Bis(5'-adenosyl)-triphosphatase ENPP4 (ENPP4) in Bos taurus [A2VDP5]

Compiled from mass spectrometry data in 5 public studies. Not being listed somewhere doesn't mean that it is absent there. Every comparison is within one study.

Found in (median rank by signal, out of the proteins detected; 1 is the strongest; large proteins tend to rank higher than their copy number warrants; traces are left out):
* rumen wall | no. 300 of 560 (1 study)
* anterior pituitary | no. 1700 of 3800 (1 study)
* granulosa cells | no. 2600 of 4100 (1 study)
* testis | no. 2700 of 4400 (1 study)
* kidney | no. 3500 of 5200 (1 study)